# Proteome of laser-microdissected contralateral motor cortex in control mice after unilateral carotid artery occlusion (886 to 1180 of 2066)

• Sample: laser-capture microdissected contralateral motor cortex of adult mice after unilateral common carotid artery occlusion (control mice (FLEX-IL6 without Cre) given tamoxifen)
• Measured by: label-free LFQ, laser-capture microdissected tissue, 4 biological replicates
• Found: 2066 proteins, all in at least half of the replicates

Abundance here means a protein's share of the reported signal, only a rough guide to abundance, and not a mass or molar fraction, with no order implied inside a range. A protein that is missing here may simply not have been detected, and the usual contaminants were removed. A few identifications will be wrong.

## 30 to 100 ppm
• Abi2 Abl interactor 2
• Ablim1 Actin-binding LIM protein 1
• Ablim2 Actin-binding LIM protein 2
• Abr Active breakpoint cluster region-related protein
• Acat2 Acetyl-CoA acetyltransferase, cytosolic
• Acsbg1 Long-chain-fatty-acid--CoA ligase ACSBG1
• Add3 Gamma-adducin
• Adh5 Alcohol dehydrogenase class-3
• Adk Adenosine kinase
• Adss1 Adenylosuccinate synthetase isozyme 1
• Agfg1 Arf-GAP domain and FG repeat-containing protein 1
• Agk Acylglycerol kinase, mitochondrial
• Aifm1 Apoptosis-inducing factor 1, mitochondrial
• Ak4 Adenylate kinase 4, mitochondrial
• Akap7 A-kinase anchor protein 7 isoform alpha
• Akr1b10 aldose reductase
• Ap3m2 AP-3 complex subunit mu-2
• Apoo MICOS complex subunit Mic26
• App Amyloid-beta precursor protein
• Appl1 DCC-interacting protein 13-alpha
• Arf5 ADP-ribosylation factor 5
• Arl3 ADP-ribosylation factor-like protein 3
• Arl8a ADP-ribosylation factor-like protein 8A
• Asap1 Arf-GAP with SH3 domain, ANK repeat and PH domain-containing protein 1
• Atad3a ATPase family AAA domain-containing protein 3A
• Atic Bifunctional purine biosynthesis protein ATIC
• Atox1 Copper transport protein ATOX1
• Atp1b3 Sodium/potassium-transporting ATPase subunit beta-3
• Banf1 Barrier-to-autointegration factor
• Bphl Serine hydrolase BPHL
• Brk1 Protein BRICK1
• Brsk1 Serine/threonine-protein kinase BRSK1
• Btbd8 BTB/POZ domain-containing protein 8
• Btf3l4 Transcription factor BTF3 homolog 4
• C1qb Complement C1q subcomponent subunit B
• Cacnb4/Cacnb1/Cacnb2 Voltage-dependent L-type calcium channel subunit beta-4
• Cacybp Calcyclin-binding protein
• Cadm4 Cell adhesion molecule 4
• Calu Calumenin
• Camk1d Calcium/calmodulin-dependent protein kinase type 1D
• Capn5 Calpain-5
• Caprin1 Caprin-1
• Cask Peripheral plasma membrane protein CASK
• Cd200 OX-2 membrane glycoprotein
• Cd34 Hematopoietic progenitor cell antigen CD34
• Cdc37 Hsp90 co-chaperone Cdc37
• Cdh2 Cadherin-2
• Cdv3 Protein CDV3
• Chmp4b Charged multivesicular body protein 4b
• Ckap5 Cytoskeleton-associated protein 5
• Clip2 CAP-Gly domain-containing linker protein 2
• Cntnap1 Contactin-associated protein 1
• Cntnap2 Contactin-associated protein-like 2
• Cops2 COP9 signalosome complex subunit 2
• Cops3 COP9 signalosome complex subunit 3
• Coro2b Coronin-2B
• Cpne5 Copine-5
• Cpne6 Copine-6
• Crk Adapter molecule crk
• Cryab Alpha-crystallin B chain
• Ctnnd2 Catenin delta-2
• Cul3 Cullin-3
• Dars1 Aspartate--tRNA ligase, cytoplasmic
• Ddb1 DNA damage-binding protein 1
• Dlgap1 Disks large-associated protein 1
• Dtd1 D-aminoacyl-tRNA deacylase 1
• Dync1i1 Cytoplasmic dynein 1 intermediate chain 1
• Dync1li2 Cytoplasmic dynein 1 light intermediate chain 2
• Dynll1 Dynein light chain 1, cytoplasmic
• Eef1d Elongation factor 1-delta
• Eif1/Eif1b Eukaryotic translation initiation factor 1
• Eif2s3x/Eif2s3y Eukaryotic translation initiation factor 2 subunit 3, X-linked
• Eif4a1 Eukaryotic initiation factor 4A-I
• Eif4b Eukaryotic translation initiation factor 4B
• Eps15l1 Epidermal growth factor receptor substrate 15-like 1
• Ermn Ermin
• Esd S-formylglutathione hydrolase
• Etfdh Electron transfer flavoprotein-ubiquinone oxidoreductase, mitochondrial
• Ezr Ezrin
• Fahd2a Oxaloacetate tautomerase Fahd2a, mitochondrial
• Farsa Phenylalanine--tRNA ligase alpha subunit
• Farsb Phenylalanine--tRNA ligase beta subunit
• Fau Ubiquitin-like FUBI-ribosomal protein eS30 fusion protein
• Fbxo2 F-box only protein 2
• Fis1 Mitochondrial fission 1 protein
• Fkbp2 Peptidyl-prolyl cis-trans isomerase FKBP2
• Fkbp3 Peptidyl-prolyl cis-trans isomerase FKBP3
• Fkbp4 Peptidyl-prolyl cis-trans isomerase FKBP4
• Flot2 Flotillin-2
• Gabarapl1/Gabarap Gamma-aminobutyric acid receptor-associated protein-like 1
• Gabarapl2 Gamma-aminobutyric acid receptor-associated protein-like 2
• Gabra1 Gamma-aminobutyric acid receptor subunit alpha-1
• Gabrb2/Gabrb1/Gabrb3 Gamma-aminobutyric acid receptor subunit beta-2
• Gad2 Glutamate decarboxylase 2
• Ganab Neutral alpha-glucosidase AB
• Gars1 Glycine--tRNA ligase
• Gas7 Growth arrest-specific protein 7
• Gdap1l1 Ganglioside-induced differentiation-associated protein 1-like 1
• Git1 ARF GTPase-activating protein GIT1
• Gja1 Gap junction alpha-1 protein
• Glrx Glutaredoxin-1
• Glrx3 Glutaredoxin-3
• Gm6793 Heterogeneous nuclear ribonucleoprotein A3
• Gmps GMP synthase [glutamine-hydrolyzing]
• Gna11 Guanine nucleotide-binding protein subunit alpha-11
• Gnas Guanine nucleotide-binding protein G(s) subunit alpha isoforms short
• Gnb4 Guanine nucleotide-binding protein subunit beta-4
• Gps1 COP9 signalosome complex subunit 1
• Grb2 Growth factor receptor-bound protein 2
• Grhpr Glyoxylate reductase/hydroxypyruvate reductase
• Grpel1 GrpE protein homolog 1, mitochondrial
• Gsk3b Glycogen synthase kinase-3 beta
• Gsr Glutathione reductase, mitochondrial
• Gsta4 Glutathione S-transferase A4
• Guk1 Guanylate kinase
• Hacd3 Very-long-chain (3R)-3-hydroxyacyl-CoA dehydratase 3
• Hmgn2 Non-histone chromosomal protein HMG-17
• Hsbp1 Heat shock factor-binding protein 1
• Hspa1a/Hspa1b Heat shock 70 kDa protein 1A
• Iars2 Isoleucine--tRNA ligase, mitochondrial
• Khdrbs3 KH domain-containing, RNA-binding, signal transduction-associated protein 3
• Kif2a Kinesin-like protein KIF2A
• Klc1 Kinesin light chain 1
• Kras GTPase KRas
• Lancl1 Glutathione S-transferase LANCL1
• Lancl2 LanC-like protein 2
• Lgalsl Galectin-related protein
• Lin7c Protein lin-7 homolog C
• Lonp1 Lon protease homolog, mitochondrial
• Lrpprc Leucine-rich PPR motif-containing protein, mitochondrial
• Lta4h Leukotriene A-4 hydrolase
• Lxn Latexin
• Map1lc3b Microtubule-associated protein 1 light chain 3 beta
• Mapre1 Microtubule-associated protein RP/EB family member 1
• Mark1 Serine/threonine-protein kinase MARK1
• Mat2a S-adenosylmethionine synthase isoform type-2
• Micos10 MICOS complex subunit Mic10
• Mink1 Misshapen-like kinase 1
• Mobp Myelin-associated oligodendrocyte basic protein
• Mpc1 Mitochondrial pyruvate carrier 1
• Mpc2 Mitochondrial pyruvate carrier 2
• Mpst 3-mercaptopyruvate sulfurtransferase
• Mras Ras-related protein M-Ras
• Mtcl3 Microtubule cross-linking factor 3
• Mthfd1 C-1-tetrahydrofolate synthase, cytoplasmic
• Myef2 Myelin expression factor 2
• Myh9 Myosin-9
• Myl12b/Myl9 Myosin regulatory light chain 12B
• Myo18a Unconventional myosin-XVIIIa
• Nars1 Asparagine--tRNA ligase, cytoplasmic
• Naxd ATP-dependent (S)-NAD(P)H-hydrate dehydratase
• Naxe NAD(P)H-hydrate epimerase
• Nbea Neurobeachin
• Ncs1 Neuronal calcium sensor 1
• Ndrg3 Protein NDRG3
• Ndufa1 NADH dehydrogenase [ubiquinone] 1 alpha subcomplex subunit 1
• Ndufb1 NADH dehydrogenase [ubiquinone] 1 beta subcomplex subunit 1
• Ndufb11 NADH dehydrogenase [ubiquinone] 1 beta subcomplex subunit 11, mitochondrial
• Ndufb8 NADH dehydrogenase [ubiquinone] 1 beta subcomplex subunit 8, mitochondrial
• Ngef Ephexin-1
• Nmt1 Glycylpeptide N-tetradecanoyltransferase 1
• Nova2 RNA-binding protein Nova-2
• Nptx1 Neuronal pentraxin-1
• Nrxn1 Neurexin-1
• Nt5c 5'(3')-deoxyribonucleotidase, cytosolic type
• Oat Ornithine aminotransferase, mitochondrial
• Ociad2 OCIA domain-containing protein 2
• Ogt UDP-N-acetylglucosamine--peptide N-acetylglucosaminyltransferase 110 kDa subunit
• Osbpl1a Oxysterol-binding protein-related protein 1
• Pacsin2 Protein kinase C and casein kinase substrate in neurons protein 2
• Pafah1b2 Platelet-activating factor acetylhydrolase IB subunit alpha2
• Paics Bifunctional phosphoribosylaminoimidazole carboxylase/phosphoribosylaminoimidazole succinocarboxamide synthetase
• Pals2 Protein PALS2
• Pcp4l1 Purkinje cell protein 4-like protein 1
• Pdcd5 Programmed cell death protein 5
• Pde1a Dual specificity calcium/calmodulin-dependent 3',5'-cyclic nucleotide phosphodiesterase 1A
• Pde2a cGMP-dependent 3',5'-cyclic phosphodiesterase
• Pdia4 Protein disulfide-isomerase A4
• Pdia6 Protein disulfide-isomerase A6
• Pfdn2 Prefoldin subunit 2
• Pgd 6-phosphogluconate dehydrogenase, decarboxylating
• Pgp Glycerol-3-phosphate phosphatase
• Phactr1 Phosphatase and actin regulator 1
• Phpt1 14 kDa phosphohistidine phosphatase
• Pi4ka Phosphatidylinositol 4-kinase alpha
• Picalm Phosphatidylinositol-binding clathrin assembly protein
• Pin1 Peptidyl-prolyl cis-trans isomerase NIMA-interacting 1
• Pip4k2a Phosphatidylinositol 5-phosphate 4-kinase type-2 alpha
• Pld3 5'-3' exonuclease PLD3
• Plpbp Pyridoxal phosphate homeostasis protein
• Pls3 Plastin-3
• Ppfia3 Liprin-alpha-3
• Ppm1e Protein phosphatase 1E
• Ppm1h Protein phosphatase 1H
• Ppp1r1a Protein phosphatase 1 regulatory subunit 1A
• Ppp1r1b Protein phosphatase 1 regulatory subunit 1B
• Ppp1r2 Protein phosphatase inhibitor 2
• Ppp2r5d Serine/threonine-protein phosphatase 2A 56 kDa regulatory subunit
• Ppp2r5e Serine/threonine-protein phosphatase 2A 56 kDa regulatory subunit epsilon isoform
• Ppt1 Palmitoyl-protein thioesterase 1
• Prkar1a cAMP-dependent protein kinase type I-alpha regulatory subunit
• Prkca Protein kinase C
• Prkcsh Glucosidase 2 subunit beta
• Prnp Major prion protein
• Psma4 Proteasome subunit alpha type-4
• Psmb2 Proteasome subunit beta type-2
• Psmb3 Proteasome subunit beta type-3
• Psmb7 Proteasome subunit beta type-7
• Psmc1 26S proteasome regulatory subunit 4
• Psmc2 26S proteasome regulatory subunit 7
• Psmc3 26S proteasome regulatory subunit 6A
• Psmc5 26S proteasome regulatory subunit 8
• Psmd12 26S proteasome non-ATPase regulatory subunit 12
• Psmd2 26S proteasome non-ATPase regulatory subunit 2
• Psmd3 26S proteasome non-ATPase regulatory subunit 3
• Psmd7 26S proteasome non-ATPase regulatory subunit 7
• Pspc1 Paraspeckle component 1
• Ptgds Prostaglandin-H2 D-isomerase
• Ptpa Serine/threonine-protein phosphatase 2A activator
• Ptprs Receptor-type tyrosine-protein phosphatase S
• Rab1b Ras-related protein Rab-1B
• Rab3b Ras-related protein Rab-3B
• Rab3c Ras-related protein Rab-3C
• Rab5b Ras-related protein Rab-5B
• Rasal1 RasGAP-activating-like protein 1
• Rbm14 RNA-binding protein 14
• Rbm3 RNA-binding protein 3
• Rgs6 Regulator of G-protein signaling 6
• Rheb GTP-binding protein Rheb
• Rhog Rho-related GTP-binding protein RhoG
• Rida 2-iminobutanoate/2-iminopropanoate deaminase
• Rpl37a Large ribosomal subunit protein eL43
• Rpl38 Large ribosomal subunit protein eL38
• Rps26 Small ribosomal subunit protein eS26
• Rps5 Small ribosomal subunit protein uS7
• RTRAF RNA transcription, translation and transport factor protein
• Samm50 Sorting and assembly machinery component 50 homolog
• Scamp5 Secretory carrier-associated membrane protein 5
• Scn2a Sodium channel protein type 2 subunit alpha
• Scn2b Sodium channel regulatory subunit beta-2
• Scp2 Sterol carrier protein 2
• Sec22b Vesicle-trafficking protein SEC22b
• Septin2 Septin-2
• Sgtb Small glutamine-rich tetratricopeptide repeat-containing protein beta
• Shank1 SH3 and multiple ankyrin repeat domains protein 1
• Shank2 SH3 and multiple ankyrin repeat domains protein 2
• Shank3 SH3 and multiple ankyrin repeat domains protein 3
• Slc32a1 Vesicular inhibitory amino acid transporter
• Slc8a1 Sodium/calcium exchanger 1
• Smap1 Stromal membrane-associated protein 1
• Snap47 Synaptosomal-associated protein 47
• Snd1 Staphylococcal nuclease domain-containing protein 1
• Snrpb/Snrpn Small nuclear ribonucleoprotein-associated protein B
• Snrpd1 Small nuclear ribonucleoprotein Sm D1
• Snrpd2 Small nuclear ribonucleoprotein Sm D2
• Snx12 Sorting nexin-12
• Snx3 Sorting nexin-3
• Src/Yes1 Proto-oncogene tyrosine-protein kinase Src
• Srsf1 Serine/arginine-rich splicing factor 1
• Srsf2 Serine/arginine-rich splicing factor 2
• Ssb Lupus La protein homolog
• Strap Serine-threonine kinase receptor-associated protein
• Stx12 Syntaxin-12
• Sugt1 Protein SGT1 homolog
• Sycp2 Synaptonemal complex protein 2
• Syncrip Heterogeneous nuclear ribonucleoprotein Q
• Tecr Very-long-chain enoyl-CoA reductase
• Tfg TFG protein
• Timm8a1 Mitochondrial import inner membrane translocase subunit Tim8 A
• Tmsb4x Thymosin beta-4
• Tomm20 Mitochondrial import receptor subunit TOM20 homolog
• Tpd52l2 Tumor protein D54
• Tpm3-rs7 Tropomyosin 3, related sequence 7
• Tpp1 Tripeptidyl-peptidase 1
• Trim2 Tripartite motif-containing protein 2
• Trim28 Transcription intermediary factor 1-beta
• Tst Thiosulfate sulfurtransferase
• Txn2 Thioredoxin, mitochondrial
• Txnl1 Thioredoxin-like protein 1
• U2af2 Splicing factor U2AF 65 kDa subunit
• Ube2d3/Ube2d2 Ubiquitin-conjugating enzyme E2 D3
• Ube2m NEDD8-conjugating enzyme Ubc12
• Ube2v2 Ubiquitin-conjugating enzyme E2 variant 2
• Uchl3 Ubiquitin carboxyl-terminal hydrolase isozyme L3
• Ufm1 Ubiquitin-fold modifier 1
• Uqcr10 Cytochrome b-c1 complex subunit 9
• Vamp1 Vesicle-associated membrane protein 1
• Vim Vimentin
• Vps26b Vacuolar protein sorting-associated protein 26B
• Vps29 Vacuolar protein sorting-associated protein 29
• Vta1 Vacuolar protein sorting-associated protein VTA1 homolog
• Wars1 Tryptophan--tRNA ligase, cytoplasmic
• Wdr37 WD repeat-containing protein 37
• Yars1 Tyrosine--tRNA ligase, cytoplasmic
• Zc2hc1a Zinc finger C2HC domain-containing protein 1A